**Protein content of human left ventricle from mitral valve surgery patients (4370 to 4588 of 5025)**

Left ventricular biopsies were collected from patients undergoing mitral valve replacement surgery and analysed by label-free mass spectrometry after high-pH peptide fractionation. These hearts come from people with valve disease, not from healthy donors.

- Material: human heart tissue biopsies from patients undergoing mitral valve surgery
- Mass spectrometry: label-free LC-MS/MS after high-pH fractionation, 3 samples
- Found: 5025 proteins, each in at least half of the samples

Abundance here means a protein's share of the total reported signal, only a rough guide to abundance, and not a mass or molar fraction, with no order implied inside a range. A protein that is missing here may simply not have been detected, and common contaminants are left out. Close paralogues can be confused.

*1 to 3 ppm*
gene name,name
AAAS,Aladin
ABHD2,Monoacylglycerol lipase ABHD2
ACAN,Aggrecan core protein
ACOT8,Acyl-coenzyme A thioesterase 8
ADAM9,Disintegrin and metalloproteinase domain-containing protein 9
ALG11,"GDP-Man:Man(3)GlcNAc(2)-PP-Dol alpha-1,2-mannosyltransferase"
ALG5,Dolichyl-phosphate beta-glucosyltransferase
ANKRD13A,Ankyrin repeat domain-containing protein 13A
ANO10,Anoctamin-10
APPL2,DCC-interacting protein 13-beta
ARHGEF10,Rho guanine nucleotide exchange factor 10
ATP1B2,Sodium/potassium-transporting ATPase subunit beta-2
ATP2C1,Calcium-transporting ATPase type 2C member 1
BECN1,Beclin-1
BIN3,Bridging integrator 3
BIRC6,Dual E2 ubiquitin-conjugating enzyme/E3 ubiquitin-protein ligase BIRC6
BLOC1S2,Biogenesis of lysosome-related organelles complex 1 subunit 2
BRD4,Bromodomain-containing protein 4
BTD,Biotinidase
C11orf96,Uncharacterized protein C11orf96
CA8,Carbonic anhydrase-related protein
CAMK1D,Calcium/calmodulin-dependent protein kinase type 1D
CAMK2A,calcium/calmodulin-dependent protein kinase II alpha
CASTOR2,Cytosolic arginine sensor for mTORC1 subunit 2
CBLB,"Cbl proto-oncogene B, E3 ubiquitin protein ligase"
CDH19,Cadherin-19
CENPV,Centromere protein V
CGNL1,Cingulin-like protein 1
CHKB,Choline/ethanolamine kinase
COG6,Conserved oligomeric Golgi complex subunit 6
COG8,Conserved oligomeric Golgi complex subunit 8
CPSF2,Cleavage and polyadenylation specificity factor subunit 2
CRELD2,Protein disulfide isomerase CRELD2
CRTC3,CREB-regulated transcription coactivator 3
CSNK1A1L,Casein kinase I isoform alpha-like
CSNK1D,Casein kinase I isoform delta
CUEDC2,CUE domain-containing protein 2
CUL4B,cullin 4B
CXCL12,Stromal cell-derived factor 1
CYFIP2,cytoplasmic FMR1 interacting protein 2
CYP27A1,"Sterol 26-hydroxylase, mitochondrial"
CYP2J2,Cytochrome P450 2J2
DCLK2,Serine/threonine-protein kinase DCLK2
DDX20,Probable ATP-dependent RNA helicase DDX20
DIP2B,Disco-interacting protein 2 homolog B
DNAAF5,Dynein axonemal assembly factor 5
DNAJC2,DnaJ homolog subfamily C member 2
DTX3L,E3 ubiquitin-protein ligase DTX3L
DUSP23,Dual specificity protein phosphatase 23
DUSP28,Dual specificity phosphatase 28
EBP,"3-beta-hydroxysteroid-Delta(8),Delta(7)-isomerase"
EIF1B,Eukaryotic translation initiation factor 1b
EIF4G3,"eukaryotic translation initiation factor 4 gamma, 3"
EMC6,ER membrane protein complex subunit 6
EMILIN2,EMILIN-2
EML3,Echinoderm microtubule-associated protein-like 3
EXOSC6,Exosome complex component MTR3
FAM120C,Constitutive coactivator of PPAR-gamma-like protein 2
FBP1,"Fructose-1,6-bisphosphatase 1"
FBXL8,F-box/LRR-repeat protein 8
FERMT3,Fermitin family homolog 3
FIBP,Acidic fibroblast growth factor intracellular-binding protein
FKBP10,Peptidyl-prolyl cis-trans isomerase FKBP10
FOCAD,Focadhesin
FPGS,"Folylpolyglutamate synthase, mitochondrial"
FRYL,Protein furry homolog-like
GAS6,Growth arrest-specific protein 6
GDAP1,Ganglioside-induced differentiation-associated protein 1
GDPGP1,GDP-D-glucose phosphorylase 1
GK2,Glycerol kinase 2
GNPAT,Dihydroxyacetone phosphate acyltransferase
GPC6,Glypican-6
GRK5,G protein-coupled receptor kinase 5
GTPBP4,GTP-binding protein 4
GYPA,Glycophorin-A
HAPLN3,Hyaluronan and proteoglycan link protein 3
HBQ1,Hemoglobin subunit theta-1
HLA-DQA1,"HLA class II histocompatibility antigen, DQ alpha 1 chain"
HLA-DQB1,"HLA class II histocompatibility antigen, DQ beta 1 chain"
IFNGR1,Interferon gamma receptor 1
IGSF1,Immunoglobulin superfamily member 1
IK,Protein Red
IMPA2,Inositol monophosphatase 2
ISG15,ISG15 ubiquitin-like modifier
ITGAM,Integrin alpha-M
ITPK1,Inositol-tetrakisphosphate 1-kinase
ITPR2,"Inositol 1,4,5-trisphosphate-gated calcium channel ITPR2"
ITPR3,"Inositol 1,4,5-trisphosphate-gated calcium channel ITPR3"
ITSN2,Intersectin-2
JMJD6,Bifunctional arginine demethylase and lysyl-hydroxylase JMJD6
KAT8,Histone acetyltransferase KAT8
KATNAL1,Katanin p60 ATPase-containing subunit A-like 1
KCNJ8,ATP-sensitive inward rectifier potassium channel 8
KDM1A,Lysine-specific histone demethylase 1A
KHDRBS3,"KH domain-containing, RNA-binding, signal transduction-associated protein 3"
KIAA2013,Uncharacterized protein KIAA2013
KIF2A,Kinesin-like protein KIF2A
LMTK2,Serine/threonine-protein kinase LMTK2
LNX2,Ligand of Numb protein X 2
LRIG1,Leucine-rich repeats and immunoglobulin-like domains protein 1
LSP1,Lymphocyte-specific protein 1
LUZP1,Leucine zipper protein 1
LYAR,Cell growth-regulating nucleolar protein
LYN,Tyrosine-protein kinase Lyn
LYSMD1,LysM and putative peptidoglycan-binding domain-containing protein 1
MAN2B2,Epididymis-specific alpha-mannosidase
MAP2,Microtubule-associated protein 2
MAPKAP1,Target of rapamycin complex 2 subunit MAPKAP1
METTL15,12S rRNA N(4)-cytidine methyltransferase METTL15
MICU1,"Calcium uptake protein 1, mitochondrial"
MPDU1,Mannose-P-dolichol utilization defect 1 protein
MPP2,"membrane protein, palmitoylated 2 (MAGUK p55 subfamily member 2)"
MPZL1,Myelin protein zero-like protein 1
MRPL33,Large ribosomal subunit protein bL33m
MTERF3,"Transcription termination factor 3, mitochondrial"
MTMR12,Myotubularin-related protein 12
MTMR14,"Phosphatidylinositol-3,5-bisphosphate 3-phosphatase MTMR14"
MTMR2,"Phosphatidylinositol-3,5-bisphosphate 3-phosphatase MTMR2"
MTRR,Methionine synthase reductase
MTTP,microsomal triglyceride transfer protein
MVB12B,Multivesicular body subunit 12B
MYCBP2,E3 ubiquitin-protein ligase MYCBP2
NDE1,Nuclear distribution protein nudE homolog 1
NEDD4,E3 ubiquitin-protein ligase NEDD4
NEDD4L,E3 ubiquitin-protein ligase NEDD4-like
NFYC,Nuclear transcription factor Y subunit gamma
NGFR,Tumor necrosis factor receptor superfamily member 16
NOP10,H/ACA ribonucleoprotein complex subunit 3
NOSTRIN,Nostrin
NR3C1,Glucocorticoid receptor
NT5C3B,7-methylguanosine phosphate-specific 5'-nucleotidase
OCRL,Inositol polyphosphate 5-phosphatase OCRL
OGFOD3,2-oxoglutarate and iron-dependent oxygenase domain-containing protein 3
OSGEPL1,"tRNA N6-adenosine threonylcarbamoyltransferase, mitochondrial"
OTUD4,OTU domain-containing protein 4
OTUD7B,OTU domain-containing protein 7B
PAPSS1,Bifunctional 3'-phosphoadenosine 5'-phosphosulfate synthase 1
PDE4D,"3',5'-cyclic-AMP phosphodiesterase 4D"
PET117,"Protein PET117 homolog, mitochondrial"
PGM2L1,"Glucose 1,6-bisphosphate synthase"
PI16,Peptidase inhibitor 16
PIK3CA,"Phosphatidylinositol 4,5-bisphosphate 3-kinase catalytic subunit alpha isoform"
PIP5K1C,Phosphatidylinositol 4-phosphate 5-kinase type-1 gamma
PLCB4,"1-phosphatidylinositol 4,5-bisphosphate phosphodiesterase beta-4"
PLEKHA1,Pleckstrin homology domain-containing family A member 1
PNPLA2,Patatin-like phospholipase domain-containing protein 2
POLE3,DNA polymerase epsilon subunit 3
POLR1C,"polymerase (RNA) I polypeptide C, 30kDa"
POLR2D,DNA-directed RNA polymerase II subunit RPB4
PPWD1,Peptidylprolyl isomerase domain and WD repeat-containing protein 1
PRKACG,cAMP-dependent protein kinase catalytic subunit gamma
PROCR,Endothelial protein C receptor
PTDSS2,Phosphatidylserine synthase 2
PTPN12,Tyrosine-protein phosphatase non-receptor type 12
RAD21,Double-strand-break repair protein rad21 homolog
RALGAPB,Ral GTPase-activating protein subunit beta
RANBP9,Ran-binding protein 9
RAP1GAP2,Rap1 GTPase-activating protein 2
RBCK1,RanBP-type and C3HC4-type zinc finger-containing protein 1
RBM15,RNA-binding protein 15
REEP6,Receptor expression-enhancing protein 6
RELCH,RAB11-binding protein RELCH
RETREG1,Reticulophagy regulator 1
RGS10,Regulator of G-protein signaling 10
RHBDF1,Inactive rhomboid protein 1
RIPK2,Receptor-interacting serine/threonine-protein kinase 2
RNASEH2C,Ribonuclease H2 subunit C
RNF146,E3 ubiquitin-protein ligase RNF146
RNLS,Renalase
RPGRIP1L,RPGRIP1-like
RPS6KB1,Ribosomal protein S6 kinase beta-1
SBK3,Uncharacterized serine/threonine-protein kinase SBK3
SCAF8,SR-related CTD-associated factor 8
SCFD2,Sec1 family domain-containing protein 2
SDF2,Stromal cell-derived factor 2
SELENOH,Selenoprotein H
SETD9,SET domain-containing protein 9
SGSM1,Small G protein signaling modulator 1
SHBG,Sex hormone-binding globulin
SLC25A29,Mitochondrial basic amino acids transporter
SLC35F6,Solute carrier family 35 member F6
SLC7A6OS,Probable RNA polymerase II nuclear localization protein SLC7A6OS
SMAP2,Stromal membrane-associated protein 2
SREK1,Splicing regulatory glutamine/lysine-rich protein 1
SSU72,RNA polymerase II subunit A C-terminal domain phosphatase SSU72
STARD7,"StAR-related lipid transfer protein 7, mitochondrial"
STK33,Serine/threonine-protein kinase 33
STK4,Serine/threonine-protein kinase 4
TAF10,Transcription initiation factor TFIID subunit 10
TAX1BP1,Tax1-binding protein 1
TCEA3,Transcription elongation factor A protein 3
TERF2IP,Telomeric repeat-binding factor 2-interacting protein 1
TIMP2,Metalloproteinase inhibitor 2
TNIK,TRAF2 and NCK-interacting protein kinase
TOR1A,Torsin-1A
TP53I11,Tumor protein p53-inducible protein 11
TRDN,triadin
TRIR,Telomerase RNA component interacting RNase
TSSC4,U5 small nuclear ribonucleoprotein TSSC4
TTC9C,Tetratricopeptide repeat protein 9C
TUBB4A,Tubulin beta-4A chain
TXLNA,Alpha-taxilin
TXLNG,Gamma-taxilin
UBR1,E3 ubiquitin-protein ligase UBR1
UBXN2B,UBX domain-containing protein 2B
UBXN7,UBX domain-containing protein 7
UGGT2,UDP-glucose:glycoprotein glucosyltransferase 2
USP48,Ubiquitin carboxyl-terminal hydrolase 48
VASN,Vasorin
VIPAS39,Spermatogenesis-defective protein 39 homolog
VIT,Vitrin
VSIR,V-type immunoglobulin domain-containing suppressor of T-cell activation
WBP11,WW domain-binding protein 11
WRNIP1,ATPase WRNIP1
ZBTB8OS,Protein archease
ZFYVE1,Zinc finger FYVE domain-containing protein 1
ZNF638,Zinc finger protein 638
ZNG1B,Zinc-regulated GTPase metalloprotein activator 1B
ZSCAN18,Zinc finger and SCAN domain-containing protein 18